**Mus musculus Tmcc2, Transmembrane and coiled-coil domains protein 2 [Q80W04]**

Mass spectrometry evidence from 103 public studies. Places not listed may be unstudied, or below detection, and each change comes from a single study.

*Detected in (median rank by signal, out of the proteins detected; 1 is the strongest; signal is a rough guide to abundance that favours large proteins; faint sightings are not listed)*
- lung endothelial cells [no. 330 of 900 (1 study)]
- liver endothelial cells [no. 830 of 4100 (1 study)]
- liver sinusoidal endothelial cells [no. 1200 of 6500 (1 study)]
- reticulocytes [no. 840 of 2700 (1 study)]
- lung [no. 1700 of 5700 (18 studies, middle half 1200 to 2400)]
- femur [no. 1800 of 6200 (1 study)]
- lung tumor [no. 1700 of 5500 (1 study)]
- pelvis [no. 2100 of 6100 (1 study)]
- hippocampal neurons [no. 2400 of 8000 (1 study)]
- forearm bone [no. 2200 of 6400 (1 study)]
- thalamus [no. 2700 of 8800 (1 study)]
- retina [no. 2500 of 5800 (7 studies, 830 to 3600)]
- spleen [no. 2900 of 7500 (7 studies, 1600 to 5000)]
- brain endothelial cells [no. 2600 of 5500 (1 study)]
- neural retina [no. 2800 of 6200 (2 studies, 2200 to 3300)]
- spinal cord [no. 2600 of 5300 (2 studies, 1900 to 3300)]
- cerebral cortex [no. 3100 of 6600 (3 studies, 3100 to 4200)]
- hippocampus [no. 3000 of 5600 (12 studies, middle half 2200 to 3800)]
- brain [no. 3300 of 6700 (16 studies, middle half 2500 to 3800)]
- striatum [no. 3100 of 5700 (7 studies, 2000 to 3600)]
- cortical neurons [no. 3500 of 7300 (2 studies, 3400 to 3700)]
- bone marrow [no. 3400 of 6200 (3 studies, 1700 to 4000)]
- hypothalamus [no. 3700 of 7100 (3 studies, 3400 to 5000)]
- cerebellum [no. 3600 of 6600 (5 studies, 2100 to 4600)]
- corpus callosum [no. 3000 of 4500 (1 study)]
- primary neurons [no. 4400 of 9200 (1 study)]
- prefrontal cortex [no. 3900 of 6300 (2 studies, 3700 to 4100)]
- liver [no. 3800 of 5700 (7 studies, 1400 to 5500)]
- kidney [no. 6100 of 11000 (1 study)]
- glomeruli [no. 6600 of 9700 (1 study)]

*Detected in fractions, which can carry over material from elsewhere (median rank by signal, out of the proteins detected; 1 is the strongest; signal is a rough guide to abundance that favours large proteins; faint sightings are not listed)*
- lung, integral membranes [no. 430 of 2200 (1 study)]
- lung, nuclear extract [no. 990 of 7400 (1 study)]

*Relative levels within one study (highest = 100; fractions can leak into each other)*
- brain 100, liver 29, kidney 22
- brain 100, liver 33, kidney 25
- lung 100, spleen 45, bone marrow 44, liver 36, down to brain 32

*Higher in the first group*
- CYLD-deficient vs wild-type, day 4 of reprogramming [mouse embryonic fibroblasts and early iPSC colonies during reprogramming with Yamanaka factors]: 1.8× (n=3)

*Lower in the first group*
- adenine-induced chronic kidney disease vs control diet, both vehicle-treated [tibial bone marrow of adult male C57BL/6JCrl mice]: 1.7× (n=5)
- bleomycin-induced fibrosis at day 28 vs healthy day 0 [lung tissue of mice]: 2.1× (n=4)
- bleomycin vs saline, in Vcan heterozygous mice [lung tissue of mice]: 2.3× (n=3)
- Ndufs4 knockout vs non-targeting control [allograft tumors of mouse melanoma cells grown in C57BL/6 mice]: 1.4× (n=4)
- 24 h 2D culture of primary hepatocytes vs whole liver [primary hepatocytes isolated from liver of adult male C57BL/6NTac mice and 2D-cultured vs liver of adult male C57BL/6NTac mice]: quantified only in Liver (n=8)
- 4 weeks vs 1 week of age [spleen of C57BL/6J mice]: 2.9× (n=10)

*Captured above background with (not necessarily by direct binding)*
- TH-Cre;Rosa26-TurboID biotinylated-protein pull-down vs wild-type without TurboID [streptavidin pull-downs from brainstem of adult mice]: quantified only in TurboID mice (n=3)
- APEX2-CDK3 proximity labeling vs control AAV [biotin-phenol proximity-labeled streptavidin pull-downs from AAV-infected primary mouse cortical neurons]: 4.1× (n=3)
- anti-IgLON5 antibody-induced IgLON5 cluster proximity labeling vs control IgG labeling [primary hippocampal neurons from wild-type neonatal mice cultured to DIV12, biotinylated by antibody-guided proximity labeling]: 2.8× (n=4)

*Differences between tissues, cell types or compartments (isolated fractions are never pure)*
- kidney vs brain [Mus musculus]: 4.6× lower (n=2)
- kidney vs brain [Mus musculus]: 4.1× lower (n=2)
- liver vs brain [Mus musculus]: 3.5× lower (n=2)
- liver vs brain [Mus musculus]: 3.1× lower (n=2)
- lung vs liver, ZT7 [Mus musculus nuclear extract]: 11× higher (n=3)
- lung vs liver, ZT10 [Mus musculus nuclear extract]: 7.6× higher (n=3)

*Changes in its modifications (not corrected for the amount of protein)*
- S427 phosphorylation (Q80W04): TrkC D240A;D242A knock-in vs wild type [cortex of 4-6 week-old mice]: 1.4× higher (n=4)
- S427 phosphorylation (Q80W04): TrkC D240A;D242A knock-in vs wild type [hippocampus of 4-week-old mice]: 1.5× higher (n=4)
- S435 phosphorylation (Q80W04): JAK2 V617F vs wild-type JAK2, both untreated [mouse Ba/F3 pro-B cells expressing JAK2]: 3.8× higher (n=4)
- S435 phosphorylation (Q80W04): Ybx1 shRNA knockdown vs non-targeting shRNA [mouse Ba/F3 pro-B cells expressing JAK2 V617F]: 1.5× lower (n=4)
- S435 phosphorylation (Q80W04): P301S (PS19) tauopathy model vs wild type [brain (anterior left hemisphere) of mice]: 1.7× higher (n=4)
- S435 phosphorylation (Q80W04): 32 °C vs 37 °C, both in 350 mOsm/l medium [quiescent primary lung fibroblasts from mice, grown to confluence in culture]: 1.5× higher (n=2)
- S461 phosphorylation (Q80W04): EPO vs untreated, wild-type JAK2 [mouse Ba/F3 pro-B cells expressing JAK2]: 1.9× higher (n=4)
- S467 phosphorylation (Q80W04): EPO vs untreated, wild-type JAK2 [mouse Ba/F3 pro-B cells expressing JAK2]: quantified only in WT untreated (n=4)